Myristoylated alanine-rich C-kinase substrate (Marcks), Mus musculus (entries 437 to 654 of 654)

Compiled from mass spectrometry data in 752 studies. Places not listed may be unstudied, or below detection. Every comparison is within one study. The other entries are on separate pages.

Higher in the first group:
• LPS (24 h) vs untreated, in Kdm5b knockout cells — immortalized adult-derived mouse microglial (IMG) cells — 4.9x (n=3)
• Pam3CSK4 (100 ng/mL, 6 h) vs untreated — immortalized bone-marrow-derived macrophages from mice — 3.2x (n=3)
• extracellular Kdo2-lipid A (1 ng/mL, 24 h) vs untreated — immortalized bone-marrow-derived macrophages from mice — 2.4x (n=3)
• Pam3CSK4 priming then transfected Kdo2-lipid A vs untreated — immortalized bone-marrow-derived macrophages from mice — 3x (n=3)
• Pam3CSK4 priming then transfected lipid IVa vs untreated — immortalized bone-marrow-derived macrophages from mice — 2.4x (n=3)
• LPS (6 h) vs untreated — immortalized mouse macrophages (wild type) — 3x (n=3)
• LPS (24 h) vs untreated — immortalized mouse macrophages (wild type) — 4x (n=3)
• wild-type Citrobacter rodentium infection vs uninfected — intestinal epithelial cells isolated from the colon of mice — 1.3x (n=2)
• unilateral ureteral obstruction vs sham operation — kidney of adult mice — 4.5x (n=5)
• sepsis-associated acute kidney injury vs sepsis without kidney injury, both 24 h after LPS — kidney of adult male C57BL/6 mice — 1.5x (n=6)
• liver-specific Uox knockout vs control — kidney of mice with hepatocyte-specific Uox deletion and control mice — 2.3x (n=6)
• AML1-ETO-driven vs MLL-AF9-driven leukemia — leukemia stem cell-enriched GFP+Kit+ bone marrow cells from mice transplanted with LSK cells transduced with an oncogene — 16x (n=4)
• Slc6a6 (TauT) knockout vs wild type — Lin-negative leukemia stem cells sorted from spleens of leukemic mice — 5.9x (n=5)
• Apc/Smad4 intestinal cancer cachexia vs wild-type littermates, males — liver of C57BL/6N-background mice — 1.5x (n=2)
• SEKI melanoma xenograft cachexia vs tumour-free controls, females — liver of BALB/c nude mice — 1.5x (n=2)
• SEKI melanoma xenograft cachexia vs tumour-free controls, males — liver of BALB/c nude mice — 1.6x (n=2)
• CDAHFD vs regular chow — liver of mice — 1.7x (n=6)
• hepatocyte Tsc1 knockout with RagA GTP vs wild type — livers of adult female mice after 24 h fasting — 1.4x (n=4)
• advanced NASH (fibrotic) vs normal — liver of mice — 2.8x (n=8)
• high-fat diet vs regular chow diet, 6 months — liver of Ldlr-deficient mice — 4.9x (n=6)
• hepatocyte-specific Atg7 knockout vs control — cytoplasmic fraction of livers from 3-month-old C57BL/6 mice — 6.3x
• hepatocyte Atg7 knockout with p62 S351A vs control — cytoplasmic fraction of livers from 3-month-old C57BL/6 mice — 4.6x
• hepatocyte Atg7 knockout with p62 T352A vs control — cytoplasmic fraction of livers from 3-month-old C57BL/6 mice — 2.9x
• C26 tumour-bearing cachexia vs PBS control, both vehicle-treated — liver of adult male CD2F1 mice — 1.8x (n=4)
• fast food-mimicking diet vs low-fat diet, both at 22 °C for 24 weeks — liver of adult male mice — 2.1x (n=6)
• LPS (100 ng/ml, 24 h) vs untrained — macrophages differentiated in culture from mouse Hoxb8 progenitors with M-CSF — 2.9x (n=4)
• poly(I:C) (10 µg/ml, 24 h) vs untrained — macrophages differentiated in culture from mouse Hoxb8 progenitors with M-CSF — 2.3x (n=4)
• IL-4 and IL-33 vs untreated — cultured primary mouse mast cells — quantified only in IL-4 + IL-33 (n=4)
• IgE, IL-4 and IL-33 vs untreated — cultured primary mouse mast cells — quantified only in IgE + IL-4 + IL-33 (n=4)
• day 21 vs day 7 of osteogenic differentiation — matrix vesicles isolated from extracellular matrix of MC3T3-E1 mouse osteoblast cultures — 1.4x (n=3)
• CpG vs mock — MutuDC dendritic cell line from mouse — 1.6x (n=3)
• 24 h activation with anti-CD3/CD28 vs resting, young mice — naive CD4+ T cells purified from spleens of mice — 2.4x (n=3)
• E17 vs E15.5 — polysome fraction from neocortex of CD-1 mice — 1.7x (n=3)
• valinomycin with oleic acid vs valinomycin alone — mouse NIH-3T3 fibroblasts — 2x (n=3)
• postnatal day 10 vs day 5 — oocytes isolated from mouse ovaries — 3.1x (n=6)
• postnatal day 15 vs day 10 — oocytes isolated from mouse ovaries — 3.6x (n=6)
• cerulein-induced acute pancreatitis vs sham — pancreas of mice — 1.7x (n=6)
• treated vs untreated — proximal colon of mice — 1.5x (n=8)
• IFN-γ and LPS (24 h) vs untreated — mouse RAW264.7 macrophage cell line — quantified only in M1 IFN-γ+LPS (n=3, technical repeats)
• LPS (24 h) vs untreated — mouse RAW 264.7 macrophage cells — 840x (n=3)
• Pkp2 conditional knockout vs control — right ventricle of mice — 1.5x (n=5)
• activated (CD11a-positive) vs control (CD11a-negative) CD4+ T cells, in wild-type mice — flow-sorted splenic CD4+ T cells from Plasmodium chabaudi-infected mice at day 6 of infection — quantified only in WT activated (n=3)
• activated (CD11a-positive) vs control (CD11a-negative) CD4+ T cells, in P2rx7 knockout mice — flow-sorted splenic CD4+ T cells from Plasmodium chabaudi-infected mice at day 6 of infection — quantified only in P2rx7-/- activated (n=3)
• smooth muscle-specific LRP1 knockout vs wild type — superior mesenteric artery of 14-week-old mice — 3.2x (n=4)
• MuRF1 overexpression vs empty vector control — tibialis anterior muscle of adult C57BL/6 mice electroporated with plasmid — 1.6x (n=4)
• exercise training vs sedentary — triceps muscle of mice — 1.5x (n=5)
• IL-1β and IL-23 (psoriatic) vs IL-7 alone (homeostatic) — in vitro-expanded IL-17-producing γδ T cells from mouse lymph nodes — 4.9x (n=12)

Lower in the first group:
• low-quality vs standard-quality feeder layer, medium at 6 h — conditioned medium of lethally irradiated mouse 3T3-J2 fibroblast feeder cells — 2x (n=3)
• TLR9 ligand added vs none, in wild-type B cells stimulated with anti-IgM and anti-CD40 — splenic CD23+ B cells from mice, purified and stimulated in vitro — 14x (n=4)
• TLR9 ligand added vs none, in Rock1 knockout B cells stimulated with anti-IgM and anti-CD40 — splenic CD23+ B cells from mice, purified and stimulated in vitro — 11x (n=4)
• malaria-associated ARDS at 9 days post-infection vs uninfected control — TCA/acetone-precipitated serum of adult male DBA/2 mice — 2.2x (n=4)
• methyl beta-cyclodextrin (6 h) vs vehicle — membrane fraction of bone marrow cells from INR leukemic mice cultured ex vivo — 2.3x (n=3)
• leukemia with heterozygous mutant IL7R vs control pro/pre-B cells — sorted CD45-intermediate B220-intermediate IgM-negative pro- and pre-B cell precursors from bone marrow of mice — 2.6x (n=3)
• leukemia with homozygous mutant IL7R vs control pro/pre-B cells — sorted CD45-intermediate B220-intermediate IgM-negative pro- and pre-B cell precursors from bone marrow of mice — 2.1x (n=3)
• 4 weeks vs 1 week of age — brain of C57BL/6J mice — 1.7x (n=9)
• 3 months vs 1 month old, wild type — crude synaptic vesicle fraction from brains of mice — 1.6x (n=3)
• cold (6 °C) for 7 days vs thermoneutrality (30 °C) — crude mitochondrial fraction from brown adipose tissue of adult mice — 1.5x (n=3)
• AICAR (0.5 mM, 6 h) vs untreated — conditioned serum-free medium of differentiated C2C12 myotubes — 1.5x (n=5)
• insulin (10 nM, 6 h) vs untreated — conditioned serum-free medium of differentiated C2C12 myotubes — 1.5x (n=5)
• late G1 (high phospho-Rb) vs G0/early G1 (low phospho-Rb) — activated OT-1 CD8 T cells expanded in culture from mouse lymph nodes, fixed and sorted by cell cycle phase — 2.5x (n=3)
• CD3/CD28 stimulation for 48 h vs not stimulated, Foxk1 knockout — CD8+ T cells from wild-type mice — 2.4x (n=4)
• day 3 vs day 0 of reprogramming, wild-type — mouse embryonic fibroblasts and early iPSC colonies during reprogramming with Yamanaka factors — 3.6x (n=3)
• day 3 vs day 0 of reprogramming, CYLD-deficient — mouse embryonic fibroblasts and early iPSC colonies during reprogramming with Yamanaka factors — 1.7x (n=3)
• Clpp knockout plus Lonp1 knockdown vs control — immortalized mouse embryonic fibroblasts — 4.8x (n=3)
• Lonp1 siRNA knockdown vs non-targeting siRNA, both in Clpp knockout cells — immortalized mouse embryonic fibroblasts — 3.5x (n=3)
• CCDC134 knockout vs control sgRen — Hoxb8-immortalized myeloid progenitors from C57BL/6 mice differentiated into macrophages in culture — 5.1x (n=4)
• Kdm5b knockout pool vs wild type — immortalized adult-derived mouse microglial (IMG) cells — 2.5x (n=3)
• Kdm5b knockout pool vs wild type, both untreated — immortalized adult-derived mouse microglial (IMG) cells — 2.1x (n=3)
• Kdm5b knockout pool vs wild type, both with 50 mM ethanol for 24 h — immortalized adult-derived mouse microglial (IMG) cells — 2.5x (n=3)
• Kdm5b knockout pool vs wild type, both with interleukin-4 for 24 h — immortalized adult-derived mouse microglial (IMG) cells — 3.1x (n=3)
• Kdm5b knockout pool vs wild type, both with LPS for 24 h — immortalized adult-derived mouse microglial (IMG) cells — 2.2x (n=3)
• extracellular lipid IVa vs extracellular Kdo2-lipid A (1 ng/mL, 24 h) — immortalized bone-marrow-derived macrophages from mice — 2.7x (n=3)
• differentiated enterocyte-like state (Wnt inhibition with IWP-2) vs crypt-like state (Wnt stimulation with CHIR99021) — mini-gut organoids grown from mouse Lgr5+ intestinal stem cells in Matrigel — 3.3x (n=3)
• differentiated (Wnt inhibition, IWP-2) vs crypt-like (Wnt stimulation, CHIR99021) — mini-gut organoids grown in Matrigel from mouse Lgr5+ intestinal stem cells — 3.3x (n=3)
• Foxn1 overexpression vs GFP control, both in normoxia — cultured mouse keratinocytes co-cultured with dermal fibroblasts — 1.5x
• 30% caloric restriction vs ad libitum feeding, both with vehicle — kidney of adult male C57Bl6 mice — 1.8x (n=5)
• 4 weeks vs 1 week of age — kidney of C57BL/6J mice — 4.5x (n=10)
• postnatal day 1 vs embryonic day 15.5, wild type — whole lenses of postnatal day 1 C57BL/6J mice vs whole lenses of embryonic day 15.5 C57BL/6J mice — 1.9x (n=3)
• 4 weeks vs 1 week of age — liver of C57BL/6J mice — 3.2x (n=10)
• Suox knockout vs wild type — liver of mice — 2x (n=5)
• p62 T352A knock-in vs p62 wild type, both with hepatocyte Atg7 knockout — cytoplasmic fraction of livers from 3-month-old C57BL/6 mice — 3.8x
• osmotic stress (sucrose 450 mosm/L, 24 h) vs control medium, both mock transfected — mouse embryonic fibroblast (MEF) cells — 1.6x (n=5)
• APP NL-G-F knock-in vs wild type, 12 months old — CD11b-positive microglia isolated from cerebrum of mice — 1.8x (n=3)
• E15.5 vs E14 — neocortex lysate of CD-1 mice — 1.6x (n=3)
• Mettl9 knockout vs wild type — neural stem cells differentiated in culture from mouse E14 embryonic stem cells — 1.5x (n=3)
• valinomycin vs vehicle — mouse NIH-3T3 fibroblasts — 2.5x (n=3)
• postnatal day 21 vs day 15 — oocytes isolated from mouse ovaries — 2.3x (n=6)
• RANKL vs no RANKL, both with M-CSF and arginine — preosteoclasts derived from mouse bone marrow cells cultured with M-CSF — 1.6x (n=4)
• 24 h 2D culture of primary hepatocytes vs whole liver — primary hepatocytes isolated from liver of adult male C57BL/6NTac mice and 2D-cultured vs liver of adult male C57BL/6NTac mice — 21x (n=8)
• zileuton vs vehicle gel, both with imiquimod — back skin of adult mice — 2.5x (n=6)
• cligosiban vs vehicle gel, both with imiquimod — back skin of adult mice — 1.6x (n=6)
• anti-IL-17RA antibody vs vehicle gel, both with imiquimod — back skin of adult mice — 1.7x (n=6)

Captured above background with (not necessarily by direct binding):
• anti-RBM5 mouse antibody pull-down vs no-antibody control, R6/2 model — brain tissue of wild-type and R6/2 Huntington's disease model mice, co-immunoprecipitation — quantified only in HD RBM5 mouse Ab (n=4)
• light irradiation (50 mA) vs no light — biotin-labeled proteins enriched from mouse cerebellum after in vivo photo-proximity labeling with GRID2 nanobody Nb381-DBF and labeling reagent 1 — 2.1x (n=2)
• Nb381-DBF (GRID2-targeted) vs MBF-COOH photosensitizer — biotin-labeled proteins enriched from mouse cerebellum after in vivo photo-proximity labeling with labeling reagent 2 — 2.4x (n=2)
• GFP-N-WASP pull-down vs GFP alone, both stimulated with LPA for 15 min — GFP-Trap pull-downs from N-WASP CRISPR knockout mouse KPC pancreatic cancer cells stably expressing GFP or GFP-N-WASP — 2.5x (n=3)
• biotin added vs no biotin, after yeast cell uptake — streptavidin pull-downs from mouse MuTuDC dendritic cells expressing TurboID-IRAP — 3x (n=4)

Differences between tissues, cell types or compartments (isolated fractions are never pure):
• MoVes vs small EVs — extracellular vesicles from mouse 4T1 breast cancer cells — 5.1x lower (n=3)
• MoVes vs large EVs — extracellular vesicles from mouse 4T1 breast cancer cells — 2.6x lower (n=3)
• abscess interface vs cortex, 10 days post infection — Mus musculus — 13x higher (n=2)
• MDVs vs parental mitochondria, PINK1 wild-type — Mus musculus brain — 4.1x lower (n=3)
• brain capillary fraction vs whole brain lysate — Mus musculus — 8.3x lower (n=4)
• isolated brain endothelial cells vs full brain tissue — Mus musculus — 5.4x lower (n=4)
• cerebellum vs hippocampus, males — Mus musculus synaptic membranes — 2.5x higher (n=4)
• cTECs vs mTECs — Mus musculus — 1.6x higher (n=3)
• dentate gyrus granule cells vs CA pyramidal cells — Mus musculus — 1.8x higher (n=2)
• dorsal spinal cord vs dorsal root ganglia — Mus musculus — 1.8x lower (n=6)
• BFP-positive vs reporter-negative cells — FACS-sorted cells from mouse embryonic stem cell-derived gastruloids — 3.3x lower (n=3)
• hippocampus vs cerebral cortex — Mus musculus — 2x lower (n=16)
• villi vs crypts, both pair-fed — Mus musculus — 3x lower (n=7)
• kidney vs brain — Mus musculus — 5.7x lower (n=2)
• kidney vs brain — Mus musculus — 7x lower (n=2)
• kidney vs liver, ZT10 — Mus musculus nuclear extract — 2.2x lower (n=3)
• abscess vs cortex, 4 days post infection — Mus musculus — 6.5x higher (n=3)
• abscess vs cortex, 10 days post infection — Mus musculus — 13x higher (n=2)
• Lgr5-high cells vs Lgr5-low cells — Mus musculus — 1.6x higher (n=12)
• liver vs brain — Mus musculus — 9.1x lower (n=2)
• lung vs kidney — Mus musculus — quantified only in lung (n=3)
• lung vs liver — Mus musculus membranes — 15x higher (n=3)
• lung vs liver, ZT7 — Mus musculus nuclear extract — 16x higher (n=3)
• lung vs liver, ZT10 — Mus musculus nuclear extract — 6.2x higher (n=3)
• mesangial cells vs endothelial cells — Mus musculus — 3.5x higher (n=5)
• sorted mast cells vs total peritoneal exudate cells — Mus musculus — 3.7x lower (n=6)
• pDC vs cDC1 — Mus musculus — 4.1x lower (n=4)
• podocytes vs endothelial cells — Mus musculus — 2.3x lower (n=5)
• preCFU-E vs preMegE, both wild type — Mus musculus — 2.5x lower (n=3)
• outer nuclear layer vs photoreceptor segments, in control mice — Mus musculus — 5.7x higher (n=6)
• TIS vs parental cell lysate — Mus musculus T-cell blasts — 4.5x higher (n=3)
• telencephalon vs cerebellum — Mus musculus — 2.1x lower (n=4)
• tendon vs central muscle — soleus muscle of mice, dissected into parts — 3.6x higher (n=4)
• tendon vs muscle-tendon junction — soleus muscle of mice, dissected into parts — 2.2x higher (n=4)

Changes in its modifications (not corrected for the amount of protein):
• S112 phosphorylation (P26645): p38a deletion (4-hydroxytamoxifen) vs ethanol vehicle — mouse mammary tumour cells with a conditional p38a (Mapk14) allele, SILAC-labelled cultures, phosphopeptide-enriched — 2.2x higher (n=7)
• S113 phosphorylation (P26645): HBSS starvation (1 h) vs fed DMEM, in ULK1-re-expressing cells — ULK1/ULK2 double knockout mouse embryonic fibroblasts — 1.8x lower (n=5)
• S113 phosphorylation (P26645): 1 h of epiblast-like cell induction vs untreated — mouse embryonic stem cells (E14TG2a) differentiated towards epiblast-like cells — 6.6x higher (n=4)
• S113 phosphorylation (P26645): 72 h of epiblast-like cell induction vs untreated — mouse embryonic stem cells (E14TG2a) differentiated towards epiblast-like cells — 3.1x higher (n=4)
• S113 phosphorylation (P26645): pilocarpine-induced status epilepticus vs mock treatment, both 4 h after, diazepam given to both — hippocampus of adult male C57BL/6N mice — 1.4x higher (n=4)
• S113 phosphorylation (P26645): 32 °C vs 37 °C, both in 350 mOsm/l medium — quiescent primary lung fibroblasts from mice, grown to confluence in culture — 2.5x lower (n=2)
• S113 phosphorylation (P26645): BVD-523 vs no inhibitor, wild-type Erk1, day 3 — mouse NIH3T3 cell clones stably expressing human Erk1 — 2.8x lower (n=3)
• S122 phosphorylation (P26645): BCNU and auranofin (2 h) vs untreated, both without insulin — 3T3-L1 adipocytes differentiated in culture from fibroblasts — 1.9x lower (n=4)
• S122 phosphorylation (P26645): BCNU and auranofin (2 h) vs untreated, both stimulated with insulin — 3T3-L1 adipocytes differentiated in culture from fibroblasts — 1.7x lower (n=4)
• S122 phosphorylation (P26645): dexamethasone vs untreated, both unstimulated — mouse 3T3-L1 adipocytes differentiated in culture — 7.2x lower (n=4)
• S125 phosphorylation (P26645): dexamethasone vs untreated, both insulin-stimulated — mouse 3T3-L1 adipocytes differentiated in culture — 7.4x lower (n=4)
• S125 phosphorylation (P26645): dexamethasone vs untreated, both unstimulated — mouse 3T3-L1 adipocytes differentiated in culture — 6.7x lower (n=4)
• S127 phosphorylation (P26645): dexamethasone vs untreated, both insulin-stimulated — mouse 3T3-L1 adipocytes differentiated in culture — 6.7x lower (n=4)
• S127 phosphorylation (P26645): dexamethasone vs untreated, both unstimulated — mouse 3T3-L1 adipocytes differentiated in culture — 33x lower (n=4)
• S128 phosphorylation (P26645): HBSS starvation (1 h) vs fed DMEM, in ULK1-re-expressing cells — ULK1/ULK2 double knockout mouse embryonic fibroblasts — 1.8x lower (n=5)
• S138 phosphorylation (P26645): dexamethasone vs untreated, both insulin-stimulated — mouse 3T3-L1 adipocytes differentiated in culture — 5.7x lower (n=4)
• S138 phosphorylation (P26645): dexamethasone vs untreated, both unstimulated — mouse 3T3-L1 adipocytes differentiated in culture — 6.3x lower (n=4)
• S138 phosphorylation (P26645): 72 h of epiblast-like cell induction vs untreated — mouse embryonic stem cells (E14TG2a) differentiated towards epiblast-like cells — 8x higher (n=4)
• S138 phosphorylation (P26645): 4OHT induction of cRAF-ErT2 (2 h) vs non-induced, both with DMSO — Erk1-knockout, Erk2-null mouse embryonic stem cells expressing analogue-sensitive Erk2 Q103A and inducible cRAF-ErT2 — 2.4x higher (n=3)
• S138 phosphorylation (P26645): 1-NM-PP1 vs DMSO pretreatment, both with 4OHT induction — Erk1-knockout, Erk2-null mouse embryonic stem cells expressing analogue-sensitive Erk2 Q103A and inducible cRAF-ErT2 — 1.8x lower (n=3)
• S138 phosphorylation (P26645): p38a deletion (4-hydroxytamoxifen) vs ethanol vehicle — mouse mammary tumour cells with a conditional p38a (Mapk14) allele, SILAC-labelled cultures, phosphopeptide-enriched — 2x higher (n=7)
• S138 phosphorylation (P26645): day 3 vs day 1 after plating, wild-type Erk1 — mouse NIH3T3 cell clones stably expressing human Erk1 — 1.8x higher (n=3)
• S138 phosphorylation (P26645): BVD-523 vs no inhibitor, wild-type Erk1, day 3 — mouse NIH3T3 cell clones stably expressing human Erk1 — 6x lower (n=3)
• S138 phosphorylation (P26645): BVD-523 vs no inhibitor, Erk1 R84S, day 3 — mouse NIH3T3 cell clones stably expressing human Erk1 — 3.2x lower (n=3)
• S140 phosphorylation (P26645): 4OHT induction of cRAF-ErT2 (2 h) vs non-induced, both with DMSO — Erk1-knockout, Erk2-null mouse embryonic stem cells expressing analogue-sensitive Erk2 Q103A and inducible cRAF-ErT2 — 1.5x higher (n=3)
• S140 phosphorylation (P26645): 450 mOsm/l medium vs 350 mOsm/l control, both at 37 °C — quiescent primary lung fibroblasts from mice, grown to confluence in culture — 1.5x lower (n=2)
• S140 phosphorylation (P26645): 32 °C vs 37 °C, both in 350 mOsm/l medium — quiescent primary lung fibroblasts from mice, grown to confluence in culture — 1.6x lower (n=2)
• S141 phosphorylation (P26645): dexamethasone vs untreated, both insulin-stimulated — mouse 3T3-L1 adipocytes differentiated in culture — 3.2x lower (n=4)
• S152 and/or S156 phosphorylation (P26645): P301S (PS19) tauopathy model vs wild type — brain (anterior left hemisphere) of mice — 1.5x higher (n=4)
• S156 phosphorylation (P26645): dexamethasone vs untreated, both insulin-stimulated — mouse 3T3-L1 adipocytes differentiated in culture — 2x lower (n=4)
• S156 phosphorylation (P26645): TNF vs untreated, both insulin-stimulated — mouse 3T3-L1 adipocytes differentiated in culture — 1.8x higher (n=4)
• S156 phosphorylation (P26645): day 3 vs day 1 after plating, Erk1 R84H — mouse NIH3T3 cell clones stably expressing human Erk1 — 4.9x lower (n=3)
• S156 phosphorylation (P26645): day 3 vs day 1 after plating, Erk1 R84S — mouse NIH3T3 cell clones stably expressing human Erk1 — 3.8x lower (n=3)
• S156 phosphorylation (P26645): BVD-523 vs no inhibitor, Erk1 R84S, day 3 — mouse NIH3T3 cell clones stably expressing human Erk1 — 2.9x lower (n=3)
• S156 and/or S160 phosphorylation (P26645): BCNU and auranofin (2 h) vs untreated, both stimulated with insulin — 3T3-L1 adipocytes differentiated in culture from fibroblasts — 1.7x higher (n=4)
• S160 phosphorylation (P26645): dexamethasone vs untreated, both insulin-stimulated — mouse 3T3-L1 adipocytes differentiated in culture — 2.2x lower (n=4)
• S160 phosphorylation (P26645): TNF vs untreated, both insulin-stimulated — mouse 3T3-L1 adipocytes differentiated in culture — 1.8x higher (n=4)
• S160 phosphorylation (P26645): dexamethasone vs untreated, both unstimulated — mouse 3T3-L1 adipocytes differentiated in culture — 2.9x lower (n=4)
• S160 phosphorylation (P26645): HBSS starvation (1 h) vs fed DMEM, in ULK1-re-expressing cells — ULK1/ULK2 double knockout mouse embryonic fibroblasts — 2.9x lower (n=5)
• S160 phosphorylation (P26645): 32 °C vs 37 °C, both in 350 mOsm/l medium — quiescent primary lung fibroblasts from mice, grown to confluence in culture — 4x lower (n=2)
• S160 phosphorylation (P26645): day 3 vs day 1 after plating, Erk1 R84H — mouse NIH3T3 cell clones stably expressing human Erk1 — 5.6x lower (n=3)
• S160 phosphorylation (P26645): day 3 vs day 1 after plating, Erk1 R84S — mouse NIH3T3 cell clones stably expressing human Erk1 — 3x lower (n=3)
• S160 phosphorylation (P26645): BVD-523 vs no inhibitor, Erk1 R84S, day 3 — mouse NIH3T3 cell clones stably expressing human Erk1 — 2.7x lower (n=3)
• S160+S163 phosphorylation (P26645): TrkC D240A;D242A knock-in vs wild type — cortex of 4-6 week-old mice — 1.7x higher (n=4)
• S163 phosphorylation (P26645): insulin (100 nM, 10 min) vs no insulin, in dexamethasone-treated cells — mouse 3T3-L1 adipocytes differentiated in culture — 1.9x lower (n=4)
• S163 phosphorylation (P26645): dexamethasone vs untreated, both insulin-stimulated — mouse 3T3-L1 adipocytes differentiated in culture — 3.4x lower (n=4)
• S163 phosphorylation (P26645): dexamethasone vs untreated, both unstimulated — mouse 3T3-L1 adipocytes differentiated in culture — 2.3x lower (n=4)
• S163 phosphorylation (P26645): 32 °C vs 37 °C, both in 350 mOsm/l medium — quiescent primary lung fibroblasts from mice, grown to confluence in culture — 3.1x lower (n=2)
• S163 phosphorylation (P26645): day 3 vs day 1 after plating, Erk1 R84H — mouse NIH3T3 cell clones stably expressing human Erk1 — 5.3x lower (n=3)
• S167 phosphorylation (P26645): high KCl (56 mM, 5 min) vs low KCl (5.6 mM, 5 min) — cultured hippocampal neurons from mouse embryos (DIV21) — 2.1x higher (n=4)
• S171 phosphorylation (P26645): dexamethasone vs untreated, both insulin-stimulated — mouse 3T3-L1 adipocytes differentiated in culture — 3.6x lower (n=4)
• S171 phosphorylation (P26645): dexamethasone vs untreated, both unstimulated — mouse 3T3-L1 adipocytes differentiated in culture — 2.8x lower (n=4)
• S171 phosphorylation (P26645): pilocarpine-induced status epilepticus vs mock treatment, both 4 h after, diazepam given to both — hippocampus of adult male C57BL/6N mice — 1.8x higher (n=4)
• S246 phosphorylation (P26645): dexamethasone vs untreated, both insulin-stimulated — mouse 3T3-L1 adipocytes differentiated in culture — 3.5x lower (n=4)
• S246 phosphorylation (P26645): TNF vs untreated, both insulin-stimulated — mouse 3T3-L1 adipocytes differentiated in culture — 1.6x higher (n=4)
• S246 phosphorylation (P26645): antimycin A vs untreated, both insulin-stimulated — mouse 3T3-L1 adipocytes differentiated in culture — 1.9x higher (n=4)
• S246 phosphorylation (P26645): dexamethasone vs untreated, both unstimulated — mouse 3T3-L1 adipocytes differentiated in culture — 3.6x lower (n=4)
• S246 phosphorylation (P26645): antimycin A vs untreated, both unstimulated — mouse 3T3-L1 adipocytes differentiated in culture — 1.9x higher (n=4)
• S26 phosphorylation (P26645): dexamethasone vs untreated, both insulin-stimulated — mouse 3T3-L1 adipocytes differentiated in culture — 5.8x higher (n=4)
• S26 phosphorylation (P26645): pilocarpine-induced status epilepticus vs mock treatment, both 4 h after, diazepam given to both — hippocampus of adult male C57BL/6N mice — 1.4x higher (n=4)
• S267 phosphorylation (P26645): pilocarpine-induced status epilepticus vs mock treatment, both 4 h after, diazepam given to both — hippocampus of adult male C57BL/6N mice — 1.4x lower (n=4)
• S27 phosphorylation (P26645): dexamethasone vs untreated, both insulin-stimulated — mouse 3T3-L1 adipocytes differentiated in culture — 4.3x lower (n=4)
• S27 phosphorylation (P26645): TNF vs untreated, both insulin-stimulated — mouse 3T3-L1 adipocytes differentiated in culture — 4.1x higher (n=4)
• S27 phosphorylation (P26645): dexamethasone vs untreated, both unstimulated — mouse 3T3-L1 adipocytes differentiated in culture — 4.9x lower (n=4)
• S27 phosphorylation (P26645): TNF vs untreated, both unstimulated — mouse 3T3-L1 adipocytes differentiated in culture — 5.1x higher (n=4)
• S27 phosphorylation (P26645): 24 h of epiblast-like cell induction vs untreated — mouse embryonic stem cells (E14TG2a) differentiated towards epiblast-like cells — 3.4x higher (n=4)
• S27 phosphorylation (P26645): 72 h of epiblast-like cell induction vs untreated — mouse embryonic stem cells (E14TG2a) differentiated towards epiblast-like cells — 3.1x higher (n=4)
• S27 phosphorylation (P26645): day 3 vs day 1 after plating, wild-type Erk1 — mouse NIH3T3 cell clones stably expressing human Erk1 — 3.6x lower (n=3)
• S46 phosphorylation (P26645): chronic insulin vs untreated, both insulin-stimulated — mouse 3T3-L1 adipocytes differentiated in culture — 1.6x higher (n=4)
• S46 phosphorylation (P26645): dexamethasone vs untreated, both insulin-stimulated — mouse 3T3-L1 adipocytes differentiated in culture — 5.5x lower (n=4)
• S46 phosphorylation (P26645): TNF vs untreated, both insulin-stimulated — mouse 3T3-L1 adipocytes differentiated in culture — 2.2x higher (n=4)
• S46 phosphorylation (P26645): dexamethasone vs untreated, both unstimulated — mouse 3T3-L1 adipocytes differentiated in culture — 5.8x lower (n=4)
• S46 phosphorylation (P26645): p38a deletion (4-hydroxytamoxifen) vs ethanol vehicle — mouse mammary tumour cells with a conditional p38a (Mapk14) allele, SILAC-labelled cultures, phosphopeptide-enriched — 3.3x higher (n=7)
• S74 phosphorylation (P26645): pilocarpine-induced status epilepticus vs mock treatment, both 4 h after, diazepam given to both — hippocampus of adult male C57BL/6N mice — 1.4x higher (n=4)
• T143 phosphorylation (P26645): dexamethasone vs untreated, both insulin-stimulated — mouse 3T3-L1 adipocytes differentiated in culture — 6.5x lower (n=4)
• T143 phosphorylation (P26645): TNF vs untreated, both insulin-stimulated — mouse 3T3-L1 adipocytes differentiated in culture — 1.7x higher (n=4)
• T143 phosphorylation (P26645): antimycin A vs untreated, both insulin-stimulated — mouse 3T3-L1 adipocytes differentiated in culture — 1.7x higher (n=4)
• T143 phosphorylation (P26645): dexamethasone vs untreated, both unstimulated — mouse 3T3-L1 adipocytes differentiated in culture — 6.8x lower (n=4)
• T143 phosphorylation (P26645): HBSS starvation (1 h) vs fed DMEM, in ULK1-re-expressing cells — ULK1/ULK2 double knockout mouse embryonic fibroblasts — 2.3x lower (n=5)
• T143 phosphorylation (P26645): 450 mOsm/l medium vs 350 mOsm/l control, both at 37 °C — quiescent primary lung fibroblasts from mice, grown to confluence in culture — 1.3x lower (n=2)
• T143 phosphorylation (P26645): 32 °C vs 37 °C, both in 350 mOsm/l medium — quiescent primary lung fibroblasts from mice, grown to confluence in culture — 1.3x lower (n=2)
• T181 phosphorylation (P26645): dexamethasone vs untreated, both insulin-stimulated — mouse 3T3-L1 adipocytes differentiated in culture — 6.4x lower (n=4)
• T181 phosphorylation (P26645): antimycin A vs untreated, both insulin-stimulated — mouse 3T3-L1 adipocytes differentiated in culture — 1.7x higher (n=4)
• T181 phosphorylation (P26645): pilocarpine-induced status epilepticus vs mock treatment, both 4 h after, diazepam given to both — hippocampus of adult male C57BL/6N mice — 1.9x higher (n=4)
• T79 phosphorylation (P26645): dexamethasone vs untreated, both insulin-stimulated — mouse 3T3-L1 adipocytes differentiated in culture — 4.7x lower (n=4)
• T79 phosphorylation (P26645): dexamethasone vs untreated, both unstimulated — mouse 3T3-L1 adipocytes differentiated in culture — 5.2x lower (n=4)
• T79 phosphorylation (P26645): HBSS starvation (1 h) vs fed DMEM, in ULK1-re-expressing cells — ULK1/ULK2 double knockout mouse embryonic fibroblasts — 1.8x lower (n=5)